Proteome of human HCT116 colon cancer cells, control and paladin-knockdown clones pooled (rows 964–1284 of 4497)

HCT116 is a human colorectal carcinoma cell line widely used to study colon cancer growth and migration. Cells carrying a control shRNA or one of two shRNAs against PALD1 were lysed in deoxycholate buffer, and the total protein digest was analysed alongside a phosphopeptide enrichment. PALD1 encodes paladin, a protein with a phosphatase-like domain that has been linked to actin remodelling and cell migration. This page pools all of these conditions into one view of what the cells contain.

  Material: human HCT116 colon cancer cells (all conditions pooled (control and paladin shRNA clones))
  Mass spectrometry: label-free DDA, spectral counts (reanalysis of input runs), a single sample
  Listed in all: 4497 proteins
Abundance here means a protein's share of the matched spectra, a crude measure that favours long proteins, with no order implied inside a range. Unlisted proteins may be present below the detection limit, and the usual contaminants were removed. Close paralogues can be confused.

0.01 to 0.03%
  Alanyl-tRNA editing protein Aarsd1 (AARSD1)
  ATP-binding cassette sub-family D member 3 (ABCD3)
  ATP-binding cassette sub-family F member 3 (ABCF3)
  3-ketoacyl-CoA thiolase, peroxisomal (ACAA1)
  Beta-actin-like protein 2 (ACTBL2)
  Adenosine kinase (ADK)
  Protein ELYS (AHCTF1)
  Aminoacyl tRNA synthase complex-interacting multifunctional protein 2 (AIMP2)
  Adenylate kinase isoenzyme 1 (AK1)
  Aldehyde dehydrogenase, mitochondrial (ALDH2)
  Aldehyde dehydrogenase family 3 member A2 (ALDH3A2)
  Ankyrin repeat domain-containing protein 17 (ANKRD17)
  Acidic leucine-rich nuclear phosphoprotein 32 family member B (ANP32B)
  Acidic leucine-rich nuclear phosphoprotein 32 family member E (ANP32E)
  Annexin (ANXA7)
  AP-1 complex subunit gamma-1 (AP1G1)
  AP-3 complex subunit mu-1 (AP3M1)
  Adipocyte plasma membrane-associated protein (APMAP)
  RNA helicase aquarius (AQR)
  Rho guanine nucleotide exchange factor 1 (ARHGEF1)
  AT-rich interactive domain-containing protein 1A (ARID1A)
  ADP-ribosylation factor-like protein 1 (ARL1)
  ATPase family AAA domain-containing protein 3A (ATAD3A)
  Plasma membrane calcium-transporting ATPase 1 (ATP2B1)
  V-type proton ATPase subunit B, brain isoform (ATP6V1B2)
  V-type proton ATPase subunit C 1 (ATP6V1C1)
  Barrier-to-autointegration factor (BANF1)
  Dual E2 ubiquitin-conjugating enzyme/E3 ubiquitin-protein ligase BIRC6 (BIRC6)
  Bleomycin hydrolase (BLMH)
  Flavin reductase (NADPH) (BLVRB)
  3'(2'),5'-bisphosphate nucleotidase 1 (BPNT1)
  eIF5-mimic protein 2 (BZW1)
  Macrophage-capping protein (CAPG)
  Caprin-1 (CAPRIN1)
  Caveolae-associated protein 1 (CAVIN1)
  Chromobox homolog 5 (HP1 alpha homolog, Drosophila), isoform CRA_a (CBX5)
  Cell division control protein 42 homolog (CDC42)
  Protein CDV3 homolog (CDV3)
  CUG triplet repeat, RNA binding protein 1, isoform CRA_c (CELF1)
  Clathrin interactor 1 (CLINT1)
  ATP-dependent clpX-like chaperone, mitochondrial (CLPX)
  UMP-CMP kinase (CMPK1)
  Calponin-2 (CNN2)
  2',3'-cyclic-nucleotide 3'-phosphodiesterase (CNP)
  Protein canopy homolog 2 (CNPY2)
  COP9 signalosome complex subunit 5 (COPS5)
  COP9 signalosome complex subunit 6 (COPS6)
  Coronin-1B (CORO1B)
  Coronin-1C (CORO1C)
  Carboxypeptidase D (CPD)
  Copine I (CPNE1)
  Cleavage and polyadenylation-specificity factor subunit 6 (CPSF6)
  Cellular retinoic acid-binding protein 2 (CRABP2)
  Crk-like protein (CRKL)
  Casein kinase II subunit alpha' (CSNK2A2)
  Cleavage stimulation factor subunit 2 (CSTF2)
  Dipeptidyl peptidase 1 (CTSC)
  NADH-cytochrome b5 reductase 3 (CYB5R3)
  Small ribosomal subunit protein mS29 (DAP3)
  DDB1- and CUL4-associated factor 13 (DCAF13)
  Probable ATP-dependent RNA helicase DDX10 (DDX10)
  DNA fragmentation factor subunit alpha (DFFA)
  Delta(24)-sterol reductase (DHCR24)
  Pre-mRNA-splicing factor ATP-dependent RNA helicase DHX16 (DHX16)
  Pre-mRNA-splicing factor ATP-dependent RNA helicase PRP16 (DHX38)
  Dynein axonemal assembly factor 5 (DNAAF5)
  DnaJ homolog subfamily A member 2 (DNAJA2)
  DnaJ homolog subfamily C member 3 (DNAJC3)
  DnaJ homolog subfamily C member 9 (DNAJC9)
  Deoxynucleotidyltransferase terminal-interacting protein 2 (DNTTIP2)
  Destrin (DSTN)
  Deoxyuridine 5'-triphosphate nucleotidohydrolase, mitochondrial (DUT)
  Probable rRNA-processing protein EBP2 (EBNA1BP2)
  Delta(3,5)-Delta(2,4)-dienoyl-CoA isomerase, mitochondrial (ECH1)
  Enoyl-CoA hydratase, mitochondrial (ECHS1)
  EF-hand domain-containing protein D2 (EFHD2)
  Eukaryotic translation initiation factor 3 subunit G (EIF3G)
  Eukaryotic translation initiation factor 3 subunit K (EIF3K)
  ELAV-like protein 1 (ELAVL1)
  Elongin-C (ELOC)
  Elongator complex protein 3 (ELP3)
  ER membrane protein complex subunit 1 (EMC1)
  Emerin (EMD)
  Echinoderm microtubule-associated protein-like 4 (EML4)
  Protein enabled homolog (ENAH)
  Gamma-enolase (ENO2)
  Enolase-phosphatase E1 (ENOPH1)
  DNA excision repair protein ERCC-6-like (ERCC6L)
  Erlin-1 (ERLIN1)
  Endoplasmic reticulum resident protein 29 (ERP29)
  Electron transfer flavoprotein subunit beta (ETFB)
  Ewing sarcoma breakpoint region 1 (EWSR1)
  Protein FAM98B (FAM98B)
  Peptidyl-prolyl cis-trans isomerase FKBP1A (FKBP1A)
  Fragile X mental retardation syndrome-related protein 1 (FXR1)
  Lysosomal alpha-glucosidase (GAA)
  1,4-alpha-glucan-branching enzyme (GBE1)
  Elongation factor G, mitochondrial (GFM1)
  Glutaminase kidney isoform, mitochondrial (GLS)
  Guanine nucleotide-binding protein-like 1 (GNL1)
  Golgi membrane protein 1 (GOLM1)
  COP9 signalosome complex subunit 1 (GPS1)
  Growth factor receptor-bound protein 2 (GRB2)
  GrpE protein homolog 1, mitochondrial (GRPEL1)
  Glutamate-rich WD repeat-containing protein 1 (GRWD1)
  Gelsolin (GSN)
  Glutathione S-transferase omega-1 (GSTO1)
  General transcription factor IIF subunit 1 (GTF2F1)
  Glycogen [starch] synthase, muscle (GYS1)
  Histone H1.4 (H1-4)
  Histone H2A type 2-B (H2AC21)
  Histone H2B type 2-F (H2BC18)
  40S ribosomal protein S15a (H3BN98)
  Histone deacetylase 1 (HDAC1)
  Histone deacetylase 2 (HDAC2)
  Haloacid dehalogenase-like hydrolase domain-containing 5 (HDHD5)
  Beta-hexosaminidase subunit beta (HEXB)
  3-hydroxyisobutyryl-CoA hydrolase, mitochondrial (HIBCH)
  Huntingtin-interacting protein 1-related protein (HIP1R)
  HLA class I histocompatibility antigen, A alpha chain (HLA-A)
  High mobility group protein HMG-I/HMG-Y (HMGA1)
  Heterogeneous nuclear ribonucleoprotein H3 (HNRNPH3)
  Heterogeneous nuclear ribonucleoprotein L-like (HNRNPLL)
  Hypoxanthine-guanine phosphoribosyltransferase (HPRT1)
  Hsp70-binding protein 1 (HSPBP1)
  Isocitrate dehydrogenase [NAD] subunit beta, mitochondrial (IDH3B)
  Isopentenyl-diphosphate Delta-isomerase 1 (IDI1)
  Protein Red (IK)
  2-hydroxyacyl-CoA lyase 2 (ILVBL)
  Inositol monophosphatase 1 (IMPA1)
  Importin-11 (IPO11)
  Integrin alpha-2 (ITGA2)
  Jupiter microtubule associated homolog 1 (JPT1)
  Lysine-specific histone demethylase 1A (KDM1A)
  Lysine-specific demethylase 3B (KDM3B)
  Chromosome-associated kinesin KIF4A (KIF4A)
  KIF-binding protein (KIFBP)
  Kinesin light chain 2 (KLC2)
  Importin subunit alpha-3 (KPNA4)
  La-related protein 4 (LARP4)
  Galectin-3 (LGALS3)
  Galectin-3-binding protein (LGALS3BP)
  Large subunit GTPase 1 homolog (LSG1)
  Protein mago nashi homolog (MAGOH)
  Microtubule-associated protein tau (MAPT)
  Methionine adenosyltransferase 2 subunit beta (MAT2B)
  Methionine aminopeptidase 1 (METAP1)
  Malectin (MLEC)
  U3 small nucleolar ribonucleoprotein protein MPP10 (MPHOSPH10)
  Large ribosomal subunit protein mL37 (MRPL37)
  Large ribosomal subunit protein mL44 (MRPL44)
  Small ribosomal subunit protein mS27 (MRPS27)
  Small ribosomal subunit protein uS9m (MRPS9)
  DNA mismatch repair protein Msh2 (MSH2)
  Cytochrome c oxidase subunit 2 (MT-CO2)
  Metastasis-associated protein MTA1 (MTA1)
  Protein LYRIC (MTDH)
  Bifunctional methylenetetrahydrofolate dehydrogenase/cyclohydrolase, mitochondrial (MTHFD2)
  Serine/threonine-protein kinase mTOR (MTOR)
  N-alpha-acetyltransferase 25, NatB auxiliary subunit (NAA25)
  Nascent polypeptide-associated complex subunit alpha (NACA)
  Condensin complex subunit 3 (NCAPG)
  Protein NDRG1 (NDRG1)
  NADH dehydrogenase [ubiquinone] 1 alpha subcomplex subunit 9, mitochondrial (NDUFA9)
  NADH dehydrogenase [ubiquinone] iron-sulfur protein 2, mitochondrial (NDUFS2)
  NADH dehydrogenase [ubiquinone] iron-sulfur protein 3, mitochondrial (NDUFS3)
  Nuclear factor NF-kappa-B p100 subunit (NFKB2)
  Na(+)/H(+) exchange regulatory cofactor NHE-RF1 (NHERF1)
  Protein Niban 2 (NIBAN2)
  Protein NipSnap homolog 1 (NIPSNAP1)
  Omega-amidase NIT2 (NIT2)
  Notchless protein homolog 1 (NLE1)
  NACHT, LRR and PYD domains-containing protein 2 (NLRP2)
  Nucleolar complex protein 3 homolog (NOC3L)
  Nucleolar complex protein 4 homolog (NOC4L)
  Nucleolar protein 6 (NOL6)
  Nucleolar protein 14 (NOP14)
  Nitric oxide synthase-interacting protein (NOSIP)
  Nucleoplasmin-3 (NPM3)
  Cytosolic purine 5'-nucleotidase (NT5C2)
  Cleavage and polyadenylation specificity factor subunit 5 (NUDT21)
  ADP-sugar pyrophosphatase (NUDT5)
  Nuclear pore complex protein Nup153 (NUP153)
  Nuclear pore complex protein Nup214 (NUP214)
  Nucleoporin Nup37 (NUP37)
  Nuclear RNA export factor 1 (NXF1)
  2-oxoglutarate dehydrogenase complex component E1 (OGDH)
  Opioid growth factor receptor (OGFR)
  Polyadenylate-binding protein 4 (PABPC4)
  Platelet-activating factor acetylhydrolase IB subunit alpha2 (PAFAH1B2)
  Platelet-activating factor acetylhydrolase IB subunit alpha1 (PAFAH1B3)
  Polyadenylate-binding protein-interacting protein 1 (PAIP1)
  Palladin (PALLD)
  Poly(A) polymerase alpha (PAPOLA)
  Lymphokine-activated killer T-cell-originated protein kinase (PBK)
  Pericentriolar material 1 protein (PCM1)
  Protein-L-isoaspartate(D-aspartate) O-methyltransferase (PCMT1)
  Prenylcysteine oxidase 1 (PCYOX1)
  Phosducin-like protein 3 (PDCL3)
  Protein disulfide-isomerase A6 (PDIA6)
  Pyridoxal-dependent decarboxylase domain-containing protein 1 (PDXDC1)
  Serine/threonine-protein phosphatase PGAM5, mitochondrial (PGAM5)
  Glycerol-3-phosphate phosphatase (PGP)
  Membrane-associated progesterone receptor component 1 (PGRMC1)
  Phosphatidylinositol transfer protein beta isoform (PITPNB)
  Plakophilin-3 (PKP3)
  Phospholipase A-2-activating protein (PLAA)
  Plastin-1 (PLS1)
  Mitochondrial-processing peptidase subunit beta (PMPCB)
  Polyribonucleotide nucleotidyltransferase 1, mitochondrial (PNPT1)
  Polymerase delta-interacting protein 3 (POLDIP3)
  Amidophosphoribosyltransferase (PPAT)
  Protein phosphatase methylesterase 1 (PPME1)
  Protein phosphatase 1 regulatory subunit 12A (PPP1R12A)
  Protein phosphatase 1 regulatory subunit 7 (PPP1R7)
  Neurabin-2 (PPP1R9B)
  Serine/threonine-protein phosphatase 2A catalytic subunit beta isoform (PPP2CB)
  Serine/threonine-protein phosphatase 2A 55 kDa regulatory subunit B alpha isoform (PPP2R2A)
  Serine/threonine-protein phosphatase 4 regulatory subunit 2 (PPP4R2)
  Serine/threonine-protein phosphatase 6 catalytic subunit (PPP6C)
  cAMP-dependent protein kinase type I-alpha regulatory subunit (PRKAR1A)
  Pre-mRNA-processing factor 40 homolog A (PRPF40A)
  Saposin-D (PSAP)
  Proteasome subunit alpha type-3 (PSMA3)
  Proteasome subunit beta type-3 (PSMB3)
  Proteasome subunit beta type-7 (PSMB7)
  26S proteasome non-ATPase regulatory subunit 8 (PSMD8)
  Small ribosomal subunit protein mS39 (PTCD3)
  Prostaglandin E synthase 2 (PTGES2)
  Prostaglandin E synthase 3 (PTGES3)
  Focal adhesion kinase 1 (PTK2)
  Tyrosine-protein phosphatase non-receptor type 1 (PTPN1)
  Pumilio homolog 1 (PUM1)
  tRNA pseudouridine synthase (PUS1)
  Paxillin (PXN)
  Pyrroline-5-carboxylate reductase 2 (PYCR2)
  Dihydropteridine reductase (QDPR)
  Ras-related protein Rab-5C (RAB5C)
  Ras-related C3 botulinum toxin substrate 1 (RAC1)
  Ras-related protein Rap-1b (RAP1B)
  Histone-binding protein RBBP7 (RBBP7)
  RNA-binding protein 26 (RBM26)
  RNA-binding protein 8A (RBM8A)
  Radixin (RDX)
  Telomere-associated protein RIF1 (RIF1)
  E3 ubiquitin-protein ligase BRE1A (RNF20)
  Replication protein A 32 kDa subunit (RPA2)
  Large ribosomal subunit protein uL13 (RPL13A)
  60S ribosomal protein L18a (RPL18A)
  Large ribosomal subunit protein eL19 (RPL19)
  60S ribosomal protein L27a (RPL27A)
  60S ribosomal protein L30 (RPL30)
  Small ribosomal subunit protein eS19 (RPS19)
  40S ribosomal protein S24 (RPS24)
  Small ribosomal subunit protein eS27 (RPS27)
  U3 small nucleolar RNA-interacting protein 2 (RRP9)
  Protein S100-A4 (S100A4)
  Phosphatidylinositol-3-phosphatase SAC1 (SACM1L)
  Sorting and assembly machinery component 50 homolog (SAMM50)
  Secernin-1 (SCRN1)
  Protein transport protein Sec24B (SEC24B)
  Leukocyte elastase inhibitor (SERPINB1)
  Serpin B9 (SERPINB9)
  Small glutamine-rich tetratricopeptide repeat-containing protein alpha (SGTA)
  Serine hydroxymethyltransferase, cytosolic (SHMT1)
  Shootin-1 (SHTN1)
  Mitochondrial 2-oxoglutarate/malate carrier protein (SLC25A11)
  ADP/ATP translocase 1 (SLC25A4)
  Solute carrier family 2, facilitated glucose transporter member 1 (SLC2A1)
  Sodium-coupled neutral amino acid symporter 2 (SLC38A2)
  SAFB-like transcription modulator (SLTM)
  Spermine synthase (SMS)
  U1 small nuclear ribonucleoprotein A (SNRPA)
  Small nuclear ribonucleoprotein Sm D3 (SNRPD3)
  Sorting nexin-2 (SNX2)
  Sorting nexin-6 (SNX6)
  SPATS2-like protein (SPATS2L)
  Sequestosome-1 (SQSTM1)
  Signal recognition particle subunit SRP54 (SRP54)
  Signal recognition particle receptor subunit beta (SRPRB)
  Serine/threonine-protein kinase 24 (STK24)
  Dolichyl-diphosphooligosaccharide--protein glycosyltransferase subunit STT3A (STT3A)
  Syntaxin-binding protein 2 (STXBP2)
  Succinate--CoA ligase [GDP-forming] subunit beta, mitochondrial (SUCLG2)
  SUN domain-containing protein 1 (SUN1)
  TATA-binding protein-associated factor 2N (TAF15)
  TAR DNA-binding protein 43 (TARDBP)
  FAST kinase domain-containing protein 4 (TBRG4)
  Telomere length regulation protein TEL2 homolog (TELO2)
  Protein TFG (TFG)
  Tuftelin-interacting protein 11 (TFIP11)
  Nucleolysin TIAR (TIAL1)
  Thymidine kinase, cytosolic (TK1)
  Tropomodulin-3 (TMOD3)
  Mitochondrial import receptor subunit TOM22 homolog (TOMM22)
  DNA topoisomerase 2-beta (TOP2B)
  Torsin-1A-interacting protein 1 (TOR1AIP1)
  Torsin-1A-interacting protein 2 (TOR1AIP2)
  Tumor protein D52 (TPD52)
  Tumor protein D54 (TPD52L2)
  Translationally-controlled tumor protein (TPT1)
  Translin (TSN)
  TELO2-interacting protein 1 homolog (TTI1)
  Twinfilin-1 (TWF1)
  Thioredoxin reductase 1, cytoplasmic (TXNRD1)
  SUMO-conjugating enzyme UBC9 (UBE2I)
  Ubiquitin-conjugating enzyme E2 N (UBE2N)
  Ubiquitin carboxyl-terminal hydrolase L5 (UCHL5)
  Ubiquitin recognition factor in ER-associated degradation protein 1 (UFD1)
  UTP--glucose-1-phosphate uridylyltransferase (UGP2)
  Ubiquitin carboxyl-terminal hydrolase 9X (USP9X)
  U3 small nucleolar RNA-associated protein 18 homolog (UTP18)
  Small subunit processome component 20 homolog (UTP20)
  U3 small nucleolar RNA-associated protein 4 homolog (UTP4)
  Vasodilator-stimulated phosphoprotein (VASP)
  Protein virilizer homolog (VIRMA)
  Vacuolar protein sorting-associated protein 26A (VPS26A)
  Pre-mRNA-splicing factor SYF1 (XAB2)
  Zinc finger CCCH domain-containing protein 14 (ZC3H14)
  Zinc finger RNA-binding protein (ZFR)
  Centromere/kinetochore protein zw10 homolog (ZW10)